== Nuclear nucleic acid-binding protein C1D (CELE_Y51H7C.7) in Caenorhabditis elegans ==

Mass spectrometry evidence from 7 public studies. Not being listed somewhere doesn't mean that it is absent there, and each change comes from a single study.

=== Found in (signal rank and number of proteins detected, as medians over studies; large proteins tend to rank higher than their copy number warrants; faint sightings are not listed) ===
- whole animal  #2100 of 5200 (2 studies, 1800 to 2400)
- gonad  #1500 of 2700 (1 study)
- whole organism  #3100 of 4800 (2 studies, 3000 to 3300)
- young adult  #3500 of 5400 (1 study)

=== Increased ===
- ncl-1 RNAi vs control RNAi at adult day 12 [whole adult Caenorhabditis elegans worms fed E. coli HT115]: 1.8-fold (n=5)

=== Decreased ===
- adult day 12 vs adult day 2, both control RNAi [whole adult Caenorhabditis elegans worms fed E. coli HT115]: 1.8-fold (n=5)